# Plasma proteome of children with Kawasaki disease after depletion of abundant proteins

Kawasaki disease is an acute vasculitis of young children with fever and a risk of coronary artery aneurysms, and it shares clinical features with multisystem inflammatory syndrome in children (MIS-C). Plasma from affected children, collected before the COVID-19 pandemic, was depleted of its 14 most abundant proteins. The depleted plasma was digested with trypsin and analysed by label-free data-independent acquisition mass spectrometry.

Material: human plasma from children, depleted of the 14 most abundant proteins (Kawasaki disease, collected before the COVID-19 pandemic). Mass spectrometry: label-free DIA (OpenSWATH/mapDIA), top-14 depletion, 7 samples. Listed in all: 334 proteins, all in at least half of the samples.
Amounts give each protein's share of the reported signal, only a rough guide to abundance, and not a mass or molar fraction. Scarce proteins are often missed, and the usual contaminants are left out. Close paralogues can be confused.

ALB (Albumin): 300000 ppm; C3 (Complement C3): 98000 ppm; APOA1 (Apolipoprotein A-I): 51000 ppm; SERPINA3 (Alpha-1-antichymotrypsin): 46000 ppm; HPX (Hemopexin): 40000 ppm; APOB (Apolipoprotein B-100): 35000 ppm; CP (Ceruloplasmin): 28000 ppm; HP (Haptoglobin): 24000 ppm; A2M (Alpha-2-macroglobulin): 23000 ppm; FGB (Fibrinogen beta chain): 17000 ppm; SERPINA1 (Alpha-1-antitrypsin): 16000 ppm; SERPING1 (Plasma protease C1 inhibitor): 15000 ppm; A1BG (Alpha-1B-glycoprotein): 14000 ppm; CFB (Complement factor B): 13000 ppm; GC (Vitamin D-binding protein): 13000 ppm; FGA (Fibrinogen alpha chain): 11000 ppm; ITIH4 (Inter-alpha-trypsin inhibitor heavy chain H4): 11000 ppm; TF (Serotransferrin): 11000 ppm; FGG (Fibrinogen gamma chain): 11000 ppm; IGHG1 (Immunoglobulin heavy constant gamma 1): 10000 ppm; SERPINC1 (Antithrombin-III): 10000 ppm; LRG1 (Leucine-rich alpha-2-glycoprotein): 9300 ppm.
ORM1 (Alpha-1-acid glycoprotein 1): 8200 ppm; VTN (Vitronectin): 8200 ppm; IGKC (Immunoglobulin kappa constant): 8200 ppm; CFH (Complement factor H): 7700 ppm; PLG (Plasminogen): 7200 ppm; F2 (Prothrombin): 6400 ppm; KNG1 (Kininogen-1): 6000 ppm; AHSG (Alpha-2-HS-glycoprotein): 5800 ppm; C4BPA (C4b-binding protein alpha chain): 5600 ppm; APOA4 (Apolipoprotein A-IV): 5200 ppm; APOE (Apolipoprotein E): 5200 ppm; SERPINF2 (Alpha-2-antiplasmin): 4700 ppm; TTR (Transthyretin): 4600 ppm; APOH (Beta-2-glycoprotein 1): 4500 ppm; FN1 (Fibronectin): 4500 ppm; C9 (Complement component C9): 4300 ppm; HRG (Histidine-rich glycoprotein): 4100 ppm; CLU (Clusterin): 3700 ppm; AGT (Angiotensinogen): 3500 ppm; ITIH2 (Inter-alpha-trypsin inhibitor heavy chain H2): 3500 ppm; APOA2 (Apolipoprotein A-II): 3400 ppm; IGHG2 (Immunoglobulin heavy constant gamma 2): 2900 ppm.
ITIH1 (Inter-alpha-trypsin inhibitor heavy chain H1): 2600 ppm; C5 (Complement C5): 2300 ppm; ITIH3 (Inter-alpha-trypsin inhibitor heavy chain H3): 2200 ppm; AZGP1 (Zinc-alpha-2-glycoprotein): 2100 ppm; SERPIND1 (Heparin cofactor 2): 1800 ppm; APOC3 (Apolipoprotein C-III): 1800 ppm; HBB (Hemoglobin subunit beta): 1700 ppm; IGHA1 (Immunoglobulin heavy constant alpha 1): 1700 ppm; HBA1 (Hemoglobin subunit alpha): 1700 ppm; AFM (Afamin): 1600 ppm; GSN (Gelsolin): 1600 ppm; PROS1 (Vitamin K-dependent protein S): 1500 ppm; C1S (Complement C1s subcomponent): 1400 ppm; AMBP (Protein AMBP): 1200 ppm; ORM2 (Alpha-1-acid glycoprotein 2): 1100 ppm; APOC2 (Apolipoprotein C-II): 1100 ppm; C8B (Complement component C8 beta chain): 1100 ppm; C2 (Complement C2): 1100 ppm; APCS (Serum amyloid P-component): 1000 ppm; APOD (Apolipoprotein D): 990 ppm; C1R (Complement C1r subcomponent): 970 ppm; SAA4 (Serum amyloid A-4 protein): 960 ppm.
CFI (Complement factor I): 950 ppm; C8A (Complement component C8 alpha chain): 930 ppm; C6 (Complement component C6): 910 ppm; C7 (Complement component C7): 890 ppm; APOC1 (Apolipoprotein C-I): 880 ppm; IGHM (Immunoglobulin heavy constant mu): 850 ppm; SERPINF1 (Pigment epithelium-derived factor): 820 ppm; CRP (C-reactive protein): 810 ppm; ECM1 (Extracellular matrix protein 1): 800 ppm; CPN2 (Carboxypeptidase N subunit 2): 760 ppm; SERPINA6 (Corticosteroid-binding globulin): 760 ppm; PGLYRP2 (N-acetylmuramoyl-L-alanine amidase): 690 ppm; C1QB (Complement C1q subcomponent subunit B): 620 ppm; LUM (Lumican): 610 ppm; C8G (Complement component C8 gamma chain): 610 ppm; C1QC (Complement C1q subcomponent subunit C): 600 ppm; F12 (Coagulation factor XII): 590 ppm; KLKB1 (Plasma kallikrein): 580 ppm; LAMB2 (Laminin subunit beta-2): 580 ppm; YWHAG (14-3-3 protein gamma): 540 ppm; RPL7A (Large ribosomal subunit protein eL8): 520 ppm; PPBP (Platelet basic protein): 500 ppm.
C1RL (Complement C1r subcomponent-like protein): 470 ppm; VWF (von Willebrand factor): 420 ppm; IGKV3-11 (Immunoglobulin kappa variable 3-11): 400 ppm; CPN1 (Carboxypeptidase N catalytic chain): 400 ppm; SND1 (Staphylococcal nuclease domain-containing protein 1): 390 ppm; C4BPB (C4b-binding protein beta chain): 380 ppm; PON1 (Serum paraoxonase/arylesterase 1): 380 ppm; LGALS3BP (Galectin-3-binding protein): 360 ppm; THBS1 (Thrombospondin-1): 350 ppm; APOM (Apolipoprotein M): 320 ppm; PSMA6 (Proteasome subunit alpha type-6): 310 ppm; RBP4 (Retinol-binding protein 4): 310 ppm; S100A9 (Protein S100-A9): 300 ppm; S100A8 (Protein S100-A8): 300 ppm; SERPINA7 (Thyroxine-binding globulin): 280 ppm; LBP (Lipopolysaccharide-binding protein): 280 ppm; GPX3 (Glutathione peroxidase 3): 270 ppm; IGHG3 (Immunoglobulin heavy constant gamma 3): 270 ppm; IGFALS (Insulin-like growth factor-binding protein complex acid labile subunit): 260 ppm; FLNA (Filamin-A): 240 ppm; IGHG4 (Immunoglobulin heavy constant gamma 4): 240 ppm; CD14 (Monocyte differentiation antigen CD14): 240 ppm.
CCT3 (T-complex protein 1 subunit gamma): 230 ppm; IGKV3-20 (Immunoglobulin kappa variable 3-20): 220 ppm; WDR1 (WD repeat-containing protein 1): 220 ppm; FBLN1 (Fibulin-1): 210 ppm; ATRN (Attractin): 210 ppm; SHBG (Sex hormone-binding globulin): 210 ppm; XPO1 (Exportin-1): 200 ppm; ANXA6 (Annexin A6): 200 ppm; F11 (Coagulation factor XI): 200 ppm; HPR (Haptoglobin-related protein): 200 ppm; C1QA (Complement C1q subcomponent subunit A): 200 ppm; F10 (Coagulation factor X): 200 ppm; F5 (Coagulation factor V): 190 ppm; ACTBL2 (Beta-actin-like protein 2): 180 ppm; SERPINA4 (Kallistatin): 180 ppm; IGHV3-7 (Immunoglobulin heavy variable 3-7): 180 ppm; HSPA8 (Heat shock cognate 71 kDa protein): 170 ppm; FETUB (Fetuin-B): 170 ppm; APOL1 (Apolipoprotein L1): 160 ppm; CPB2 (Carboxypeptidase B2): 160 ppm; SERPINA10 (Protein Z-dependent protease inhibitor): 160 ppm; HSPD1 (60 kDa heat shock protein, mitochondrial): 160 ppm.
TLN1 (Talin-1): 150 ppm; GALK1 (Galactokinase): 150 ppm; SELENOP (Selenoprotein P): 140 ppm; HABP2 (Factor VII-activating protease): 130 ppm; FCN3 (Ficolin-3): 130 ppm; JCHAIN (Immunoglobulin J chain): 120 ppm; HSPA4 (Heat shock 70 kDa protein 4): 120 ppm; APOF (Apolipoprotein F): 120 ppm; LCP1 (Plastin-2): 120 ppm; IGKV3-15 (Immunoglobulin kappa variable 3-15): 110 ppm; BCHE (Cholinesterase): 110 ppm; CFHR1 (Complement factor H-related protein 1): 110 ppm; PSAP (Prosaposin): 110 ppm; CFP (Properdin): 100 ppm; BTD (Biotinidase): 100 ppm; CLEC3B (Tetranectin): 100 ppm; FCGBP (IgGFc-binding protein): 100 ppm; GTF2I (General transcription factor II-I): 100 ppm; F13A1 (Coagulation factor XIII A chain): 96 ppm; PRG4 (Proteoglycan 4): 94 ppm; IGLV3-19 (Immunoglobulin lambda variable 3-19): 91 ppm; F13B (Coagulation factor XIII B chain): 89 ppm.
SCIN (Scinderin): 88 ppm; PYGB (Glycogen phosphorylase, brain form): 85 ppm; CA1 (Carbonic anhydrase 1): 81 ppm; STAT3 (Signal transducer and activator of transcription 3): 78 ppm; APOC4 (Apolipoprotein C-IV): 77 ppm; RO60 (RNA-binding protein RO60): 76 ppm; CFHR2 (Complement factor H-related protein 2): 75 ppm; TRIM25 (E3 ubiquitin/ISG15 ligase TRIM25): 72 ppm; VCL (Vinculin): 72 ppm; EPPK1 (Epiplakin): 71 ppm, detected in 6 of 7; MASP2 (Mannan-binding lectin serine protease 2): 64 ppm; RPS11 (Small ribosomal subunit protein uS17): 63 ppm; PKM (Pyruvate kinase PKM): 63 ppm; G6PD (Glucose-6-phosphate 1-dehydrogenase): 63 ppm; LCAT (Phosphatidylcholine-sterol acyltransferase): 60 ppm; GAPDH (Glyceraldehyde-3-phosphate dehydrogenase): 58 ppm; YARS1 (Tyrosine--tRNA ligase, cytoplasmic): 57 ppm; P4HB (Protein disulfide-isomerase): 57 ppm, detected in 6 of 7; UBA7 (Ubiquitin-like modifier-activating enzyme 7): 56 ppm; ALCAM (CD166 antigen): 55 ppm, detected in 6 of 7; NID1 (Nidogen-1): 55 ppm; CD5L (CD5 antigen-like): 54 ppm.
IGHV1-2 (Immunoglobulin heavy variable 1-2): 53 ppm; TGFBI (Transforming growth factor-beta-induced protein ig-h3): 52 ppm; IGHA2 (Immunoglobulin heavy constant alpha 2): 51 ppm; TAGLN2 (Transgelin-2): 50 ppm; PDIA3 (Protein disulfide-isomerase A3): 49 ppm; ALDOA (Fructose-bisphosphate aldolase A): 49 ppm; MASP1 (Mannan-binding lectin serine protease 1): 47 ppm; SERPINA5 (Plasma serine protease inhibitor): 47 ppm; CST3 (Cystatin-C): 47 ppm; LPA (Apolipoprotein(a)): 46 ppm; QSOX1 (Sulfhydryl oxidase 1): 45 ppm; IGLV3-25 (Immunoglobulin lambda variable 3-25): 45 ppm; HGFAC (Hepatocyte growth factor activator serine protease): 45 ppm; KYNU (Kynureninase): 45 ppm; MPST (3-mercaptopyruvate sulfurtransferase): 45 ppm; CFD (Complement factor D): 44 ppm; BCL2L13 (Bcl-2-like protein 13): 44 ppm; COL14A1 (Collagen alpha-1(XIV) chain): 43 ppm; HBD (Hemoglobin subunit delta): 43 ppm; STOM (Stomatin): 43 ppm; ICAM1 (Intercellular adhesion molecule 1): 41 ppm; RPS9 (Small ribosomal subunit protein uS4): 41 ppm.
PFN1 (Profilin-1): 41 ppm; SELL (L-selectin): 40 ppm; NCAM1 (Neural cell adhesion molecule 1): 38 ppm; UTRN (Utrophin): 36 ppm; PF4 (Platelet factor 4): 36 ppm; MST1 (Hepatocyte growth factor-like protein): 36 ppm; GPLD1 (Phosphatidylinositol-glycan-specific phospholipase D): 36 ppm; ATP5PO (ATP synthase peripheral stalk subunit OSCP, mitochondrial): 35 ppm; F9 (Coagulation factor IX): 34 ppm; VASN (Vasorin): 34 ppm; CAVIN2 (Caveolae-associated protein 2): 33 ppm, detected in 6 of 7; RBM14 (RNA-binding protein 14): 31 ppm; TFRC (Transferrin receptor protein 1): 31 ppm; LYZ (Lysozyme C): 27 ppm; CFHR5 (Complement factor H-related protein 5): 27 ppm; PRDX6 (Peroxiredoxin-6): 26 ppm; FCN2 (Ficolin-2): 25 ppm; LDHB (L-lactate dehydrogenase B chain): 25 ppm; EFEMP1 (EGF-containing fibulin-like extracellular matrix protein 1): 25 ppm; HSPA5 (Endoplasmic reticulum chaperone BiP): 25 ppm; ALDH18A1 (Delta-1-pyrroline-5-carboxylate synthase): 23 ppm, detected in 6 of 7; CNDP1 (Beta-Ala-His dipeptidase): 23 ppm, detected in 4 of 7.
PON3 (Serum paraoxonase/lactonase 3): 22 ppm; YWHAZ (14-3-3 protein zeta/delta): 22 ppm; ZYX (Zyxin): 22 ppm; MBL2 (Mannose-binding protein C): 21 ppm; CLTC (Clathrin heavy chain 1): 21 ppm, detected in 6 of 7; B2M (Beta-2-microglobulin): 21 ppm; PROZ (Vitamin K-dependent protein Z): 21 ppm; CES1 (Liver carboxylesterase 1): 21 ppm, detected in 6 of 7; CAT (Catalase): 19 ppm, detected in 6 of 7; LTF (Lactotransferrin): 19 ppm; CRISP3 (Cysteine-rich secretory protein 3): 19 ppm; GSTO1 (Glutathione S-transferase omega-1): 18 ppm; APMAP (Adipocyte plasma membrane-associated protein): 18 ppm; MYH9 (Myosin-9): 18 ppm, detected in 6 of 7; AHCY (Adenosylhomocysteinase): 18 ppm, detected in 4 of 7; LAMP2 (Lysosome-associated membrane glycoprotein 2): 18 ppm; PZP (Pregnancy zone protein): 18 ppm, detected in 5 of 7; TKT (Transketolase): 17 ppm; GP1BA (Platelet glycoprotein Ib alpha chain): 17 ppm; CTTN (Src substrate cortactin): 17 ppm, detected in 4 of 7; MAN1A1 (Mannosyl-oligosaccharide 1,2-alpha-mannosidase IA): 17 ppm; IGLV3-21 (Immunoglobulin lambda variable 3-21): 16 ppm.
CD44 (CD44 antigen): 16 ppm; ITGB1 (Integrin beta-1): 16 ppm; PRDX2 (Peroxiredoxin-2): 16 ppm, detected in 6 of 7; RPL3 (Large ribosomal subunit protein uL3): 16 ppm; IGHD (Immunoglobulin heavy constant delta): 16 ppm, detected in 5 of 7; ADIPOQ (Adiponectin): 16 ppm; PCCA (Propionyl-CoA carboxylase alpha chain, mitochondrial): 16 ppm; SRRM2 (Serine/arginine repetitive matrix protein 2): 15 ppm, detected in 6 of 7; PPIA (Peptidyl-prolyl cis-trans isomerase A): 15 ppm, detected in 6 of 7; IGKV2-30 (Immunoglobulin kappa variable 2-30): 15 ppm, detected in 6 of 7; ANPEP (Aminopeptidase N): 15 ppm; IGFBP3 (Insulin-like growth factor-binding protein 3): 15 ppm; ENO1 (Alpha-enolase): 14 ppm, detected in 5 of 7; GGH (Gamma-glutamyl hydrolase): 14 ppm; PROC (Vitamin K-dependent protein C): 14 ppm; MPO (Myeloperoxidase): 14 ppm, detected in 5 of 7; S100A6 (Protein S100-A6): 14 ppm; COLEC11 (Collectin-11): 14 ppm; PTGDS (Prostaglandin-H2 D-isomerase): 13 ppm; CA2 (Carbonic anhydrase 2): 12 ppm; CDH5 (Cadherin-5): 12 ppm; VCAM1 (Vascular cell adhesion protein 1): 12 ppm.
FERMT3 (Fermitin family homolog 3): 12 ppm, detected in 5 of 7; TPM4 (Tropomyosin alpha-4 chain): 12 ppm, detected in 5 of 7; PCYOX1 (Prenylcysteine oxidase 1): 11 ppm; PI16 (Peptidase inhibitor 16): 11 ppm, detected in 6 of 7; UGP2 (UTP--glucose-1-phosphate uridylyltransferase): 11 ppm, detected in 6 of 7; PTPRJ (Receptor-type tyrosine-protein phosphatase eta): 11 ppm; H6PD (GDH/6PGL endoplasmic bifunctional protein): 11 ppm; GLIPR2 (Golgi-associated plant pathogenesis-related protein 1): 10 ppm; MSN (Moesin): 9.3 ppm, detected in 6 of 7; LMNB1 (Lamin-B1): 9 ppm; SPARC (SPARC): 8.8 ppm; CALR (Calreticulin): 8.7 ppm; ACTN1 (Alpha-actinin-1): 8 ppm, detected in 5 of 7; GLUD1 (Glutamate dehydrogenase 1, mitochondrial): 7.4 ppm, detected in 4 of 7; FLNB (Filamin-B): 7 ppm, detected in 4 of 7; PLEK (Pleckstrin): 6.8 ppm, detected in 5 of 7; BLVRB (Flavin reductase (NADPH)): 6.6 ppm, detected in 4 of 7; FTL (Ferritin light chain): 6.2 ppm; P08107: 5.8 ppm; TMSB4X (Thymosin beta-4): 5.6 ppm, detected in 5 of 7; TNXB (Tenascin-X): 5.5 ppm; SOD1 (Superoxide dismutase [Cu-Zn]): 5.5 ppm, detected in 5 of 7.
DARS1 (Aspartate--tRNA ligase, cytoplasmic): 5.5 ppm, detected in 6 of 7; S100A4 (Protein S100-A4): 5.3 ppm, detected in 6 of 7; PSMB1 (Proteasome subunit beta type-1): 5.2 ppm, detected in 6 of 7; CD163 (Scavenger receptor cysteine-rich type 1 protein M130): 5.2 ppm; PLTP (Phospholipid transfer protein): 4.7 ppm; BST1 (ADP-ribosyl cyclase/cyclic ADP-ribose hydrolase 2): 4.7 ppm, detected in 6 of 7; ALDOB (Fructose-bisphosphate aldolase B): 4.6 ppm, detected in 6 of 7; TPI1 (Triosephosphate isomerase): 4.5 ppm, detected in 5 of 7; COMP (Cartilage oligomeric matrix protein): 4.5 ppm, detected in 6 of 7; CRTAC1 (Cartilage acidic protein 1): 4.5 ppm; LYVE1 (Lymphatic vessel endothelial hyaluronic acid receptor 1): 4.4 ppm; AOC3 (Amine oxidase [copper-containing] 3): 4.3 ppm; EIF4H (Eukaryotic translation initiation factor 4H): 4.3 ppm, detected in 6 of 7; SH3BGRL3 (SH3 domain-binding glutamic acid-rich-like protein 3): 4.2 ppm, detected in 4 of 7; COL1A1 (Collagen alpha-1(I) chain): 3.8 ppm; HSP90B1 (Endoplasmin): 3.7 ppm; MCAM (Cell surface glycoprotein MUC18): 3.7 ppm; RSU1 (Ras suppressor protein 1): 3.6 ppm, detected in 5 of 7; TNC (Tenascin): 3.5 ppm, detected in 6 of 7; MMP9 (Matrix metalloproteinase-9): 3.3 ppm, detected in 4 of 7; SOD3 (Extracellular superoxide dismutase [Cu-Zn]): 3.2 ppm; NRP1 (Neuropilin-1): 3.2 ppm.
TPP2 (Tripeptidyl-peptidase 2): 3.2 ppm, detected in 4 of 7; MIA3 (Transport and Golgi organization protein 1 homolog): 3.1 ppm; PGD (6-phosphogluconate dehydrogenase, decarboxylating): 3 ppm, detected in 4 of 7; GCLC (Glutamate--cysteine ligase catalytic subunit): 2.9 ppm; PEPD (Xaa-Pro dipeptidase): 2.9 ppm; IGFBP2 (Insulin-like growth factor-binding protein 2): 2.7 ppm; ITGB3 (Integrin beta-3): 2.7 ppm, detected in 6 of 7; FBP1 (Fructose-1,6-bisphosphatase 1): 2.7 ppm, detected in 5 of 7; CAMP (Cathelicidin antimicrobial peptide): 2.6 ppm; CORO1A (Coronin-1A): 2.5 ppm; CLIC1 (Chloride intracellular channel protein 1): 2.5 ppm, detected in 5 of 7; LCN2 (Neutrophil gelatinase-associated lipocalin): 2.3 ppm, detected in 5 of 7; VASP (Vasodilator-stimulated phosphoprotein): 2.2 ppm; IL1RAP (Interleukin-1 receptor accessory protein): 2.1 ppm, detected in 6 of 7; CDK5RAP3 (CDK5 regulatory subunit-associated protein 3): 1.9 ppm, detected in 4 of 7; TBCA (Tubulin-specific chaperone A): 1.8 ppm; DPP4 (Dipeptidyl peptidase 4): 1.8 ppm, detected in 5 of 7; RNASE1 (Ribonuclease pancreatic): 1.6 ppm, detected in 5 of 7; CHL1 (Neural cell adhesion molecule L1-like protein): 1.6 ppm; CTSG (Cathepsin G): 1.4 ppm, detected in 4 of 7; COL18A1 (Collagen alpha-1(XVIII) chain): 1.3 ppm, detected in 5 of 7; POSTN (Periostin): 1.2 ppm, detected in 4 of 7.
FKBP5 (Peptidyl-prolyl cis-trans isomerase FKBP5): 0.88 ppm, detected in 5 of 7; COL6A3 (Collagen alpha-3(VI) chain): 0.79 ppm, detected in 6 of 7; TIMP1 (Metalloproteinase inhibitor 1): 0.75 ppm, detected in 4 of 7; PTPRG (Receptor-type tyrosine-protein phosphatase gamma): 0.66 ppm, detected in 4 of 7.

Acute-phase proteins such as alpha-1-antichymotrypsin, haptoglobin, leucine-rich alpha-2-glycoprotein and alpha-1-acid glycoprotein 1 rank high, consistent with systemic inflammation. Fibrinogen chains appear because the material is plasma rather than serum, and fibrinogen and haptoglobin are only partly removed by depletion.